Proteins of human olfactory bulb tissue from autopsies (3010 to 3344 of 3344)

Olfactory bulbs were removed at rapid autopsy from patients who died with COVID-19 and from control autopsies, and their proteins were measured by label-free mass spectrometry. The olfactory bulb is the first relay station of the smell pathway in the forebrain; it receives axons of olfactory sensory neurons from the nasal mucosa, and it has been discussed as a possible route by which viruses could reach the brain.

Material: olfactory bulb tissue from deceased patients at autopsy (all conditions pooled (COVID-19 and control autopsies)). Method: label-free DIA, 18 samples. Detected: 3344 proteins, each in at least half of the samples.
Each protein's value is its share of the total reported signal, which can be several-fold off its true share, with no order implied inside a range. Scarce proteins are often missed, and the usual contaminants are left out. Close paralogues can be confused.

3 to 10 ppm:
Gene name	Protein
ABCF3	ATP-binding cassette sub-family F member 3
ABHD6	Monoacylglycerol lipase ABHD6
ACADL	Long-chain specific acyl-CoA dehydrogenase, mitochondrial
ADAM17	Disintegrin and metalloproteinase domain-containing protein 17
ADCY8	Adenylate cyclase type 8
AIMP2	Aminoacyl tRNA synthase complex-interacting multifunctional protein 2
AJM1	Apical junction component 1 homolog
ALOX5	Polyunsaturated fatty acid 5-lipoxygenase
ANKS1B	Ankyrin repeat and sterile alpha motif domain-containing protein 1B
APBB1IP	Amyloid beta A4 precursor protein-binding family B member 1-interacting protein
ARHGAP12	Rho GTPase-activating protein 12
ARHGAP21	Rho GTPase-activating protein 21
ARHGEF1	Rho guanine nucleotide exchange factor 1
ATP11A	Phospholipid-transporting ATPase IH
ATPAF2	ATP synthase mitochondrial F1 complex assembly factor 2
ATRN	Attractin
BANF1	Barrier-to-autointegration factor
BBS7	BBSome complex member BBS7
BCKDK	Branched-chain alpha-ketoacid dehydrogenase kinase
BRAF	Serine/threonine-protein kinase B-raf
BSN	Protein bassoon
CACHD1	VWFA and cache domain-containing protein 1
CBL	E3 ubiquitin-protein ligase CBL
CC2D1B	Coiled-coil and C2 domain-containing protein 1B
CD46	Membrane cofactor protein
CDH11	Cadherin-11
CEP170	Centrosomal protein of 170 kDa
CHGA	Chromogranin-A
CLIP1	CAP-Gly domain-containing linker protein 1
CLVS2	Clavesin-2
CNN1	Calponin-1
CNOT1	CCR4-NOT transcription complex subunit 1
COG4	Conserved oligomeric Golgi complex subunit 4
CPNE7	Copine-7
CPOX	Oxygen-dependent coproporphyrinogen-III oxidase, mitochondrial
CRABP2	Cellular retinoic acid-binding protein 2
CRYGD	Gamma-crystallin D
CTSG	Cathepsin G
CYB5R2	NADH-cytochrome b5 reductase 2
CYP4F11	Cytochrome P450 4F11
DCAF7	DDB1- and CUL4-associated factor 7
DCUN1D1	DCN1-like protein 1
DDHD2	Triacylglycerol hydrolase DDHD2
DDX24	ATP-dependent RNA helicase DDX24
DES	Desmin
DNAJC8	DnaJ homolog subfamily C member 8
DOCK9	Dedicator of cytokinesis protein 9
DPP9	Dipeptidyl peptidase 9
DUSP23	Dual specificity protein phosphatase 23
EFL1	Elongation factor-like GTPase 1
EFR3A	Protein EFR3 homolog A
ELMO1	Engulfment and cell motility protein 1
EMC3	ER membrane protein complex subunit 3
FAM120B	Constitutive coactivator of peroxisome proliferator-activated receptor gamma
FBXO22	F-box only protein 22
FBXO3	F-box only protein 3
FOLR2	Folate receptor beta
GATD1	Glutamine amidotransferase-like class 1 domain-containing protein 1
GBF1	Golgi-specific brefeldin A-resistance guanine nucleotide exchange factor 1
GLYR1	Cytokine-like nuclear factor N-PAC
H6PD	GDH/6PGL endoplasmic bifunctional protein
HEATR5B	HEAT repeat-containing protein 5B
HECW2	E3 ubiquitin-protein ligase HECW2
HLA-DRA	HLA class II histocompatibility antigen, DR alpha chain
HOMER1	Homer protein homolog 1
HSPA13	Heat shock 70 kDa protein 13
HTRA1	Serine protease HTRA1
HTRA2	Serine protease HTRA2, mitochondrial
IL18	Interleukin-18
ILKAP	Integrin-linked kinase-associated serine/threonine phosphatase 2C
IMPACT	Protein IMPACT
INPP5D	Phosphatidylinositol 3,4,5-trisphosphate 5-phosphatase 1
IPO13	Importin-13
IRAG1	Inositol 1,4,5-triphosphate receptor associated 1
IRGQ	Immunity-related GTPase family Q protein
ISCU	Iron-sulfur cluster assembly enzyme ISCU
ITCH	E3 ubiquitin-protein ligase Itchy homolog
ITFG1	T-cell immunomodulatory protein
ITIH1	Inter-alpha-trypsin inhibitor heavy chain H1
KATNB1	Katanin p80 WD40 repeat-containing subunit B1
KCND3	A-type voltage-gated potassium channel KCND3
KIF5A	Kinesin heavy chain isoform 5A
KLC2	Kinesin light chain 2
KLHL22	Kelch-like protein 22
LBP	Lipopolysaccharide-binding protein
LGI3	Leucine-rich repeat LGI family member 3
LMBRD2	G-protein coupled receptor-associated protein LMBRD2
LMOD1	Leiomodin-1
LSM4	U6 snRNA-associated Sm-like protein LSm4
MACROD2	ADP-ribose glycohydrolase MACROD2
MAPRE1	Microtubule-associated protein RP/EB family member 1
MECR	Enoyl-[acyl-carrier-protein] reductase, mitochondrial
MFF	Mitochondrial fission factor
MICAL1	[F-actin]-monooxygenase MICAL1
MICU3	Calcium uptake protein 3, mitochondrial
MMAB	Corrinoid adenosyltransferase MMAB
MSH2	DNA mismatch repair protein Msh2
MTMR10	Myotubularin-related protein 10
MTMR6	Phosphatidylinositol-3,5-bisphosphate 3-phosphatase MTMR6
MTMR7	Phosphatidylinositol-3-phosphate phosphatase MTMR7
NAA50	N-alpha-acetyltransferase 50
NAGA	Alpha-N-acetylgalactosaminidase
NBAS	NBAS subunit of NRZ tethering complex
NCBP1	Nuclear cap-binding protein subunit 1
NCKAP1L	Nck-associated protein 1-like
NCOA5	Nuclear receptor coactivator 5
NDUFS4	NADH dehydrogenase [ubiquinone] iron-sulfur protein 4, mitochondrial
NDUFS5	NADH dehydrogenase [ubiquinone] iron-sulfur protein 5
NEBL	Nebulette
NUBP1	Cytosolic Fe-S cluster assembly factor NUBP1
NUP155	Nuclear pore complex protein Nup155
ODR4	Protein odr-4 homolog
OSBP2	Oxysterol-binding protein 2
OSBPL9	Oxysterol-binding protein-related protein 9
PALS1	Protein PALS1
PARP10	Protein mono-ADP-ribosyltransferase PARP10
PBX1	Pre-B-cell leukemia transcription factor 1
PDGFRB	Platelet-derived growth factor receptor beta
PDP1	[Pyruvate dehydrogenase [acetyl-transferring]]-phosphatase 1, mitochondrial
PFKFB3	6-phosphofructo-2-kinase/fructose-2,6-bisphosphatase 3
PGBD5	PiggyBac transposable element-derived protein 5
PGGT1B	Geranylgeranyl transferase type-1 subunit beta
PHAF1	Phagosome assembly factor 1
PHLDA3	Pleckstrin homology-like domain family A member 3
PIGT	GPI-anchor transamidase component PIGT
PIK3R4	Phosphoinositide 3-kinase regulatory subunit 4
PIP4P1	Type 1 phosphatidylinositol 4,5-bisphosphate 4-phosphatase
PIP4P2	Type 2 phosphatidylinositol 4,5-bisphosphate 4-phosphatase
PLEKHA1	Pleckstrin homology domain-containing family A member 1
PLOD3	Multifunctional procollagen lysine hydroxylase and glycosyltransferase LH3
PML	Protein PML
PNN	Pinin
PPP1R9A	Neurabin-1
PSMD9	26S proteasome non-ATPase regulatory subunit 9
PTP4A2/PTP4A1	Protein tyrosine phosphatase type IVA 2
PTPN6	Tyrosine-protein phosphatase non-receptor type 6
PYCR2	Pyrroline-5-carboxylate reductase 2
RAB28	Ras-related protein Rab-28
RAB30	Ras-related protein Rab-30
RABL3	Rab-like protein 3
RAE1	mRNA export factor RAE1
RBM14	RNA-binding protein 14
RBP7	Retinoid-binding protein 7
RCSD1	CapZ-interacting protein
REPS1	RalBP1-associated Eps domain-containing protein 1
RGS6	Regulator of G-protein signaling 6
RILPL1	RILP-like protein 1
RMC1	Regulator of MON1-CCZ1 complex
RPS10	Small ribosomal subunit protein eS10
RPS6KA5	Ribosomal protein S6 kinase alpha-5
RUNDC3A	RUN domain-containing protein 3A
SARM1	NAD(+) hydrolase SARM1
SEC11C	Signal peptidase complex catalytic subunit SEC11C
SEMA4D	Semaphorin-4D
SGTB	Small glutamine-rich tetratricopeptide repeat-containing protein beta
SH3GLB1	Endophilin-B1
SLC16A7	Monocarboxylate transporter 2
SLC25A44	Solute carrier family 25 member 44
SLC7A2	Cationic amino acid transporter 2
SLTM	SAFB-like transcription modulator
SMAD2	Mothers against decapentaplegic homolog 2
SMYD5	Protein-lysine N-trimethyltransferase SMYD5
SNRPA1	U2 small nuclear ribonucleoprotein A'
SNRPGP15/SNRPG	Putative small nuclear ribonucleoprotein G-like protein 15
SNU13	NHP2-like protein 1
SPARCL1	SPARC-like protein 1
STRADA	STE20-related kinase adapter protein alpha
STXBP5L	Syntaxin-binding protein 5-like
SYNPO2	Synaptopodin-2
SYT3	Synaptotagmin-3
TCEAL6	Transcription elongation factor A protein-like 6
TDRD7	Tudor domain-containing protein 7
TENM4	Teneurin-4
TERF2IP	Telomeric repeat-binding factor 2-interacting protein 1
THTPA	Thiamine-triphosphatase
TRAF6	TNF receptor-associated factor 6
TUBAL3/TUBA4A/TUBA8	Tubulin alpha chain-like 3
UFSP2	Ufm1-specific protease 2
VAV1	Proto-oncogene vav
VIPAS39	Spermatogenesis-defective protein 39 homolog
WASHC2A/WASHC2C	WASH complex subunit 2A
WDR19	WD repeat-containing protein 19
WDR26	WD repeat-containing protein 26
YIPF5	Protein YIPF5
YTHDF1	YTH domain-containing family protein 1
ZER1	Protein zer-1 homolog

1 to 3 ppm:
Gene	Name
ABLIM2	Actin-binding LIM protein 2
ACBD5	Acyl-CoA-binding domain-containing protein 5
ACOX2	Peroxisomal acyl-coenzyme A oxidase 2
ADAM9	Disintegrin and metalloproteinase domain-containing protein 9
ALG9	Alpha-1,2-mannosyltransferase ALG9
ANKIB1	Ankyrin repeat and IBR domain-containing protein 1
ANKRD13A	Ankyrin repeat domain-containing protein 13A
ARFGEF1	Brefeldin A-inhibited guanine nucleotide-exchange protein 1
ARK2N	Protein ARK2N
ATG2B	Autophagy-related protein 2 homolog B
ATXN2L	Ataxin-2-like protein
BACE1	Beta-secretase 1
BAIAP3	BAI1-associated protein 3
BID	BH3-interacting domain death agonist
C17orf75	Protein Njmu-R1
CACNA1B	Voltage-dependent N-type calcium channel subunit alpha-1B
CAPN7	Calpain-7
CFAP410	Cilia- and flagella-associated protein 410
CGNL1	Cingulin-like protein 1
CHN2	Beta-chimaerin
CIT	Citron Rho-interacting kinase
CNNM3	Metal transporter CNNM3
COL5A2	Collagen alpha-2(V) chain
COPE	Coatomer subunit epsilon
CXorf38	Uncharacterized protein CXorf38
CYP20A1	Cytochrome P450 20A1
DCK	Deoxycytidine kinase
DERA	Deoxyribose-phosphate aldolase
DIS3L2	DIS3-like exonuclease 2
DLGAP4	Disks large-associated protein 4
DNAJB11	DnaJ homolog subfamily B member 11
DNAJC7	DnaJ homolog subfamily C member 7
DOC2A	Double C2-like domain-containing protein alpha
DYRK1A	Dual specificity tyrosine-phosphorylation-regulated kinase 1A
EIF2B5	Translation initiation factor eIF2B subunit epsilon
ENG	Endoglin
FAM131B	Protein FAM131B
FAM210B	Protein FAM210B, mitochondrial
FBXL20	F-box/LRR-repeat protein 20
FMR1	Fragile X messenger ribonucleoprotein 1
GDE1	Glycerophosphodiester phosphodiesterase 1
GIT2	ARF GTPase-activating protein GIT2
GPSM1	G-protein-signaling modulator 1
HIGD1A	HIG1 domain family member 1A, mitochondrial
HRG	Histidine-rich glycoprotein
HSPA12B	Heat shock 70 kDa protein 12B
IGBP1	Immunoglobulin-binding protein 1
IRS2	Insulin receptor substrate 2
ITGAL	Integrin alpha-L
ITGAX	Integrin alpha-X
ITGB3	Integrin beta-3
LGALS8	Galectin-8
LIMA1	LIM domain and actin-binding protein 1
LMO7	LIM domain only protein 7
MAST3	Microtubule-associated serine/threonine-protein kinase 3
MDGA1	MAM domain-containing glycosylphosphatidylinositol anchor protein 1
MRPL19	Large ribosomal subunit protein bL19m
MRPL48	Large ribosomal subunit protein mL48
MTHFD1L	Monofunctional C1-tetrahydrofolate synthase, mitochondrial
MYD88	Myeloid differentiation primary response protein MyD88
MYO9B	Unconventional myosin-IXb
NACAD	NAC-alpha domain-containing protein 1
NF2	Merlin
NPTX1	Neuronal pentraxin-1
NUP88	Nuclear pore complex protein Nup88
OSBPL11	Oxysterol-binding protein-related protein 11
OXSM	3-oxoacyl-[acyl-carrier-protein] synthase, mitochondrial
PAK3	Serine/threonine-protein kinase PAK 3
PARP14	Protein mono-ADP-ribosyltransferase PARP14
PCOLCE	Procollagen C-endopeptidase enhancer 1
PEX16	Peroxisomal membrane protein PEX16
PKN2	Serine/threonine-protein kinase N2
PLGRKT	Plasminogen receptor (KT)
PLRG1	Pleiotropic regulator 1
PPIL4	Peptidyl-prolyl cis-trans isomerase-like 4
PPP4R3A	Serine/threonine-protein phosphatase 4 regulatory subunit 3A
PRKCI	Protein kinase C iota type
PRKD1	Serine/threonine-protein kinase D1
PSD	PH and SEC7 domain-containing protein 1
PSMG1	Proteasome assembly chaperone 1
PTBP2	Polypyrimidine tract-binding protein 2
PTPMT1	Phosphatidylglycerophosphatase and protein-tyrosine phosphatase 1
RAB11FIP5	Rab11 family-interacting protein 5
RABAC1	Prenylated Rab acceptor protein 1
RAC2	Ras-related C3 botulinum toxin substrate 2
RBM4B/RBM4	RNA-binding protein 4B
RFC3	Replication factor C subunit 3
RNF123	E3 ubiquitin-protein ligase RNF123
RPL26L1	Ribosomal protein uL24-like
S1PR5	Sphingosine 1-phosphate receptor 5
SAP18	Histone deacetylase complex subunit SAP18
SCN3B	Sodium channel regulatory subunit beta-3
SEC61A2	Protein transport protein Sec61 subunit alpha isoform 2
SERPINA7	Thyroxine-binding globulin
SESTD1	SEC14 domain and spectrin repeat-containing protein 1
SF1	Splicing factor 1
SH3PXD2A	SH3 and PX domain-containing protein 2A
SLC12A6/SLC12A4	Solute carrier family 12 member 6
SLC39A14	Metal cation symporter ZIP14
SMARCD3	SWI/SNF-related matrix-associated actin-dependent regulator of chromatin subfamily D member 3
SPATS2L	SPATS2-like protein
SPECC1	Cytospin-B
SPRYD7	SPRY domain-containing protein 7
SPTA1	Spectrin alpha chain, erythrocytic 1
SPTLC2	Serine palmitoyltransferase 2
SUMF2	Inactive C-alpha-formylglycine-generating enzyme 2
TACO1	Translational activator of cytochrome c oxidase 1
TANC2	Protein TANC2
TBC1D5	TBC1 domain family member 5
TBCK	TBC domain-containing protein kinase-like protein
TBL2	Transducin beta-like protein 2
TBRG4	FAST kinase domain-containing protein 4
TCEAL4	Transcription elongation factor A protein-like 4
TCP11L1	T-complex protein 11-like protein 1
TMEM132E	Transmembrane protein 132E
TMEM222	Transmembrane protein 222
TRPV2	Transient receptor potential cation channel subfamily V member 2
UBR1	E3 ubiquitin-protein ligase UBR1
UCK1	Uridine-cytidine kinase 1
USP32	Ubiquitin carboxyl-terminal hydrolase 32
USP39	Ubiquitin carboxyl-terminal hydrolase 39
VAMP4	Vesicle-associated membrane protein 4
WWC1	Protein KIBRA

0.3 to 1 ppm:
Symbol	Description
ACE	Angiotensin-converting enzyme
ARHGEF11	Rho guanine nucleotide exchange factor 11
ARL5A	ADP-ribosylation factor-like protein 5A
BZW2	eIF5-mimic protein 1
COA6	Cytochrome c oxidase assembly factor 6 homolog
EIF1B/EIF1	Eukaryotic translation initiation factor 1b
GPR107	Protein GPR107
GTF3C1	General transcription factor 3C polypeptide 1
KIF1B	Kinesin-like protein KIF1B
LSM3	U6 snRNA-associated Sm-like protein LSm3
LTN1	E3 ubiquitin-protein ligase listerin
MELTF	Melanotransferrin
MIA2	Melanoma inhibitory activity protein 2
MLH1	DNA mismatch repair protein Mlh1
MRPS34	Small ribosomal subunit protein mS34
NPNT	Nephronectin
PCID2	PCI domain-containing protein 2
PCNP	PEST proteolytic signal-containing nuclear protein
PDE4B	3',5'-cyclic-AMP phosphodiesterase 4B
RANBP6	Ran-binding protein 6
RNASE4	Ribonuclease 4
SMAP	Small acidic protein
UBASH3B	Ubiquitin-associated and SH3 domain-containing protein B
UNC93B1	Protein unc-93 homolog B1
ZC3H11A	Zinc finger CCCH domain-containing protein 11A
ZC3H7B	Zinc finger CCCH domain-containing protein 7B